Pseudomonas aeruginosa Ribosome association toxin RatA (ratA)

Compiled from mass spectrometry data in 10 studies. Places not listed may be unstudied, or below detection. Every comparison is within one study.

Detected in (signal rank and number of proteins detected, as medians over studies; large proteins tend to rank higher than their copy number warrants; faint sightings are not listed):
  cultured cells | no. 1200 of 3300 (7 studies, 930 to 1400)
  cultured cells (Pseudomonas aeruginosa with Pseudomonas phage phiKZ) | no. 1400 of 3000 (2 studies, 970 to 1900)
  cultured cells (Pseudomonas aeruginosa with Pseudomonas phage WCHPA-P1) | no. 1600 of 3400 (1 study)
  intracellular in epithelial cells (Pseudomonas aeruginosa with Homo sapiens) | no. 1900 of 4200 (1 study)

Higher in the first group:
  Pseudomonas aeruginosa cultured in LB medium to early stationary phase; oxaborole-resistant mutant 5 vs wild type: 1.5x (n=4)
  Pseudomonas aeruginosa cultured in LB medium to early stationary phase; oxaborole-resistant mutant 10 vs wild type: 1.7x (n=4)
  Pseudomonas aeruginosa cultured in LB medium to early stationary phase; oxaborole-resistant mutant 11 vs wild type: 1.7x (n=4)

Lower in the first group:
  Pseudomonas aeruginosa clinical isolate LESB58 grown in cation-adjusted Mueller-Hinton broth; aztreonam (4 h) vs untreated 4 h control: 1.8x (n=4)
  Pseudomonas aeruginosa clinical isolate LESB58 grown in cation-adjusted Mueller-Hinton broth; piperacillin (4 h) vs untreated 4 h control: 1.7x (n=4)